Title: Mus musculus Eepd1, Endonuclease/exonuclease/phosphatase family domain-containing protein 1

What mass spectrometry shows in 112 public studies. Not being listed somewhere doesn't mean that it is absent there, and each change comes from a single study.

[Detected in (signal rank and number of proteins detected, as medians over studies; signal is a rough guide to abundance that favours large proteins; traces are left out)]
• MIN6 cells [no. 350 of 8300 (1 study)]
• subcutaneous adipose tissue [no. 900 of 8700 (1 study)]
• dorsal root ganglion [no. 1700 of 7900 (3 studies, 940 to 2200)]
• visceral adipose tissue [no. 1700 of 6300 (2 studies, 910 to 2500)]
• epididymal white adipose tissue [no. 1600 of 4800 (5 studies, 1100 to 2300)]
• gastrocnemius muscle [no. 1600 of 3800 (4 studies, 1400 to 2200)]
• gonadal adipose tissue [no. 2200 of 6400 (1 study)]
• gonadal white adipocytes [no. 2400 of 7600 (1 study)]
• bone marrow inflammatory monocytes [no. 2300 of 6700 (1 study)]
• right ventricle [no. 2100 of 5100 (1 study)]
• muscle-tendon junction [no. 1700 of 3400 (1 study)]
• rectus femoris muscle [no. 1700 of 2700 (1 study)]
• lens fiber cells [no. 1600 of 2300 (1 study)]
• tendon [no. 2000 of 3600 (1 study)]
• left ventricle [no. 2400 of 4900 (1 study)]
• quadriceps muscle [no. 2300 of 4700 (2 studies, 2200 to 2500)]
• brown adipose tissue [no. 2900 of 6600 (2 studies, 2800 to 2900)]
• muscle [no. 2100 of 3500 (1 study)]
• adipose tissue [no. 3000 of 6500 (1 study)]
• cortical neurons [no. 3400 of 8600 (1 study)]
• skeletal muscle [no. 2300 of 3700 (6 studies, 1100 to 3400)]
• colon epithelial cells [no. 2600 of 4700 (1 study)]
• subcutaneous white adipose tissue [no. 3100 of 6100 (3 studies, 2200 to 3300)]
• immortalized bone marrow-derived macrophages [no. 3000 of 5700 (2 studies, 2200 to 3800)]
• sciatic nerve [no. 3400 of 6700 (4 studies, 2800 to 4000)]
• left atrium [no. 3100 of 5500 (1 study)]
• hepatocytes [no. 3700 of 7100 (2 studies, 3300 to 4100)]
• bone marrow-derived macrophages [no. 3500 of 6200 (7 studies, 1800 to 4400)]
• MH22a cells [no. 3500 of 6300 (1 study)]
• J774A.1 cells [no. 3500 of 5900 (1 study)]
• immortalized macrophages [no. 3200 of 4900 (1 study)]
• soleus muscle [no. 3200 of 5000 (3 studies)]
• hippocampal neurons [no. 4100 of 8000 (1 study)]
• liver [no. 3700 of 6200 (25 studies, middle half 3200 to 4600)]
• RAW264.7 cells [no. 3600 of 5700 (2 studies, 3500 to 3600)]
• primary neurons [no. 4700 of 9200 (1 study)]
• hippocampus [no. 4100 of 6700 (3 studies, 3700 to 4500)]
• IMG microglial cells [no. 4400 of 7700 (2 studies, 4300 to 4400)]
• right atrium [no. 3700 of 5500 (1 study)]
• cerebellum [no. 4100 of 6600 (3 studies, 3900 to 4300)]
• spinal cord [no. 4200 of 6900 (1 study)]
• peritoneal macrophages [no. 4300 of 6800 (1 study)]
• brain [no. 4900 of 8500 (4 studies, 4000 to 6400)]
• BV-2 cells [no. 4200 of 6200 (3 studies, 4000 to 4700)]
• diaphragm [no. 4200 of 6100 (1 study)]
• cerebral cortex [no. 5100 of 8600 (1 study)]
• spinal cord macrophages [no. 5100 of 8400 (1 study)]
• kidney [no. 6000 of 11000 (1 study)]
• striatum [no. 5100 of 7700 (2 studies, 4500 to 5700)]

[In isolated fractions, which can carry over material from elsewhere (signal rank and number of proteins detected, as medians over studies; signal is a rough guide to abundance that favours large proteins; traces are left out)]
• gastrocnemius muscle, soluble fraction [no. 730 of 4300 (1 study)]
• liver, nuclear extract [no. 1400 of 6500 (1 study)]

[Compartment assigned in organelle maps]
• plasma membrane [liver]

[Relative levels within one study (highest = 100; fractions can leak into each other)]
• right ventricle 100, left ventricle 81, right atrium 35, left atrium 35
• gonadal adipose tissue 100, skeletal muscle 79, subcutaneous white adipose tissue 63, small intestine 33, down to lung 19
• dorsal root ganglion 100, dorsal spinal cord 48, sciatic nerve 47, paw skin 7
• olfactory bulb 100, frontal cortex 65, cerebellum 63, hippocampus 61, down to tectum 32

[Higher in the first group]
• cytoplasmic fraction of bone marrow cells from INR leukemic mice co-cultured with bone marrow endothelial cells; Compound 27 Elovl1 inhibitor (5 days) vs vehicle: 1.8× (n=3)
• inguinal white adipose tissue of adult male C57BL/6J mice; high-fat diet-induced obesity vs chow-fed control: 1.8× (n=5)
• liver of aged male C57BL/6J mice; polypharmacy vs untreated control: 1.6× (n=8)
• cytoplasmic fraction of livers from 3-month-old C57BL/6 mice; hepatocyte Atg7 knockout with p62 S351A vs control: 3.2×

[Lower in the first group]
• epididymal visceral white adipose tissue of mice; 4 weeks high-fat diet then 4 weeks chow vs 8 weeks regular chow: quantified only in chow 8 wk (n=5)
• gastrocnemius muscle of adult male mice; COX10 knockout vs wild type: 3× (n=3)
• heart tissue of mice; heterozygous Chchd10 mutant knock-in vs wild type: 1.8× (n=4)
• immortalized adult-derived mouse microglial (IMG) cells; LPS (24 h) vs untreated, in wild type cells: 1.9× (n=3)
• immortalized adult-derived mouse microglial (IMG) cells; LPS (24 h) vs untreated, in Kdm5b knockout cells: 1.7× (n=3)
• oocyte-like cells (mini-oocytes) induced in culture from mouse embryonic stem cells vs fully grown oocytes collected from ovaries of mice; 4F mini-oocytes (day 21) vs in vivo fully grown oocytes: 2.1× (n=3)
• phagosomes isolated from RAW264.7 mouse macrophages; IFN-γ activation vs resting: 4× (n=3)
• sciatic nerve of 4-week-old female mice; spared nerve injury vs sham surgery, 14 days after: 1.7× (n=5)
• sciatic nerve of 4-week-old male mice; spared nerve injury vs sham surgery, 14 days after: 1.7× (n=6)
• subcutaneous white adipose tissue of male C57BL/6J mice; cold (5 °C) vs thermoneutral (30 °C), 3 weeks: 2.7× (n=5)
• visceral white adipose tissue of adult male C57BL/6 mice; high-fat diet vs control diet: 3× (n=6)
• visceral white adipose tissue of adult male C57BL/6 mice; high-fat diet in low responders vs control diet: 1.7× (n=6)

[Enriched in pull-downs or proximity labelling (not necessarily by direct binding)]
• acyl-biotin exchange pull-downs from immortalized mouse bone marrow-derived macrophages; hydroxylamine-treated vs no-hydroxylamine control, untreated cells: quantified only in untreated HA+ (n=3)
• acyl-biotin exchange pull-downs from immortalized mouse bone marrow-derived macrophages; hydroxylamine-treated vs no-hydroxylamine control, LPS-stimulated cells: quantified only in LPS HA+ (n=3)

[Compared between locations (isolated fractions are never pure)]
• Mus musculus; dorsal spinal cord vs dorsal root ganglia: 2× lower (n=6)
• Mus musculus nuclear extract; kidney vs liver, ZT7: quantified only in Liver ZT7 (n=3)
• heart tissue of mice; left atrium vs left ventricle: 1.8× lower (n=3)
• Mus musculus; liver vs brain: 1.4× higher (n=2)
• Mus musculus nuclear extract; lung vs liver, ZT7: 2× lower (n=3)
• Mus musculus nuclear extract; lung vs liver, ZT10: 2.7× lower (n=3)
• Mus musculus; pDC vs cDC2: 9× higher (n=4)
• heart tissue of mice; right atrium vs right ventricle: 2.9× lower (n=3)

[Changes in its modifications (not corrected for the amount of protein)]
• S10 phosphorylation (Q3TGW2): mouse 3T3-L1 adipocytes differentiated in culture; dexamethasone vs untreated, both insulin-stimulated: 2× higher (n=4)
• S101 phosphorylation (Q3TGW2): ULK1/ULK2 double knockout mouse embryonic fibroblasts; HBSS starvation (1 h) vs fed DMEM, in ULK1-re-expressing cells: 2.3× lower (n=5)
• S102 phosphorylation (Q3TGW2): mouse 3T3-L1 adipocytes differentiated in culture; dexamethasone vs untreated, both unstimulated: 2× lower (n=4)
• S102 phosphorylation (Q3TGW2): hippocampus of adult male C57BL/6N mice; pilocarpine-induced status epilepticus vs mock treatment, both 4 h after, diazepam given to both: 2× lower (n=4)
• S106 phosphorylation (Q3TGW2): mouse 3T3-L1 adipocytes differentiated in culture; dexamethasone vs untreated, both insulin-stimulated: 1.7× lower (n=4)
• S106 phosphorylation (Q3TGW2): mouse 3T3-L1 adipocytes differentiated in culture; TNF vs untreated, both insulin-stimulated: 1.8× lower (n=4)
• S106 phosphorylation (Q3TGW2): mouse 3T3-L1 adipocytes differentiated in culture; dexamethasone vs untreated, both unstimulated: 1.9× lower (n=4)
• S106 phosphorylation (Q3TGW2): mouse 3T3-L1 adipocytes differentiated in culture; TNF vs untreated, both unstimulated: 2.6× lower (n=4)
• S110 phosphorylation (Q3TGW2): mouse 3T3-L1 adipocytes differentiated in culture; dexamethasone vs untreated, both insulin-stimulated: 2.5× lower (n=4)
• S110 phosphorylation (Q3TGW2): mouse 3T3-L1 adipocytes differentiated in culture; TNF vs untreated, both insulin-stimulated: 2.4× lower (n=4)
• S110 phosphorylation (Q3TGW2): mouse 3T3-L1 adipocytes differentiated in culture; dexamethasone vs untreated, both unstimulated: 2.3× lower (n=4)
• S110 phosphorylation (Q3TGW2): cortex of 4-6 week-old mice; TrkC D240A;D242A knock-in vs wild type: 1.7× lower (n=4)
• S110 phosphorylation (Q3TGW2): ULK1/ULK2 double knockout mouse embryonic fibroblasts; HBSS starvation (1 h) vs fed DMEM, in ULK1-re-expressing cells: 4.6× lower (n=5)
• S112 phosphorylation (Q3TGW2): mouse 3T3-L1 adipocytes differentiated in culture; dexamethasone vs untreated, both unstimulated: 1.7× lower (n=4)
• S112 phosphorylation (Q3TGW2): mouse 3T3-L1 adipocytes differentiated in culture; TNF vs untreated, both unstimulated: 2.4× lower (n=4)
• S16 phosphorylation (Q3TGW2): mouse 3T3-L1 adipocytes differentiated in culture; dexamethasone vs untreated, both insulin-stimulated: 1.6× higher (n=4)
• S16 phosphorylation (Q3TGW2): mouse 3T3-L1 adipocytes differentiated in culture; antimycin A vs untreated, both insulin-stimulated: 4.6× higher (n=4)
• S16 phosphorylation (Q3TGW2): mouse 3T3-L1 adipocytes differentiated in culture; antimycin A vs untreated, both unstimulated: 4× higher (n=4)
• S173 phosphorylation (Q3TGW2): 3T3-L1 adipocytes differentiated in culture from fibroblasts; insulin stimulation vs no insulin, both untreated: 1.5× lower (n=4)
• S173 phosphorylation (Q3TGW2): mouse 3T3-L1 adipocytes differentiated in culture; chronic insulin vs untreated, both insulin-stimulated: 1.6× lower (n=4)
• S173 phosphorylation (Q3TGW2): mouse 3T3-L1 adipocytes differentiated in culture; TNF vs untreated, both insulin-stimulated: 1.5× lower (n=4)
• S173 phosphorylation (Q3TGW2): mouse 3T3-L1 adipocytes differentiated in culture; dexamethasone vs untreated, both unstimulated: 1.5× lower (n=4)
• S173 phosphorylation (Q3TGW2): mouse 3T3-L1 adipocytes differentiated in culture; TNF vs untreated, both unstimulated: 1.8× lower (n=4)
• S173 phosphorylation (Q3TGW2): ULK1/ULK2 double knockout mouse embryonic fibroblasts; HBSS starvation (1 h) vs fed DMEM, in ULK1-re-expressing cells: 1.7× lower (n=5)
• S173 phosphorylation (Q3TGW2): liver of mice; long-acting glucagon analogue vs vehicle, chow diet: 2.2× lower (n=4)
• S173 phosphorylation (Q3TGW2): mouse NMuMG mammary epithelial cells stably expressing the indicated construct; full-length Fgfr2 overexpression vs GFP: 1.6× higher (n=4)
• S173 phosphorylation (Q3TGW2): mouse NMuMG mammary epithelial cells stably expressing the indicated construct; Fgfr2 lacking exon 18 overexpression vs GFP: 1.7× higher (n=4)
• S19 phosphorylation (Q3TGW2): mouse 3T3-L1 adipocytes differentiated in culture; antimycin A vs untreated, both insulin-stimulated: 4.7× higher (n=4)
• S19 phosphorylation (Q3TGW2): mouse 3T3-L1 adipocytes differentiated in culture; antimycin A vs untreated, both unstimulated: 3.7× higher (n=4)
• S204 phosphorylation (Q3TGW2): ULK1/ULK2 double knockout mouse embryonic fibroblasts; HBSS starvation (1 h) vs fed DMEM, in ULK1-re-expressing cells: 2× lower (n=5)
• S25 phosphorylation (Q3TGW2): 3T3-L1 adipocytes differentiated in culture from fibroblasts; insulin stimulation vs no insulin, both untreated: 2.6× lower (n=4)
• S25 phosphorylation (Q3TGW2): mouse 3T3-L1 adipocytes differentiated in culture; insulin (100 nM, 10 min) vs no insulin, in control cells: 3.8× lower (n=6)
• S25 phosphorylation (Q3TGW2): mouse 3T3-L1 adipocytes differentiated in culture; insulin (100 nM, 10 min) vs no insulin, in chronic insulin-treated cells: 3.4× lower (n=4)
• S25 phosphorylation (Q3TGW2): mouse 3T3-L1 adipocytes differentiated in culture; insulin (100 nM, 10 min) vs no insulin, in dexamethasone-treated cells: 2.1× lower (n=4)
• S25 phosphorylation (Q3TGW2): mouse 3T3-L1 adipocytes differentiated in culture; insulin (100 nM, 10 min) vs no insulin, in MPQ-treated cells: 3.9× lower (n=4)
• S25 phosphorylation (Q3TGW2): mouse 3T3-L1 adipocytes differentiated in culture; TNF vs untreated, both unstimulated: 1.7× lower (n=4)
• S25 phosphorylation (Q3TGW2): muscle bundles of mice; compound 258 (30 min) vs vehicle (30 min): 2.6× higher (n=5)
• S25 phosphorylation (Q3TGW2): mouse NMuMG mammary epithelial cells stably expressing the indicated construct; Fgfr2 lacking exon 18 vs full-length Fgfr2: 1.6× lower (n=4)
• Y70 phosphotyrosine (Q3TGW2): mouse NMuMG mammary epithelial cells stably expressing the indicated construct; Fgfr2 lacking exon 18 vs full-length Fgfr2: quantified only in Fgfr2-dE18 (n=3)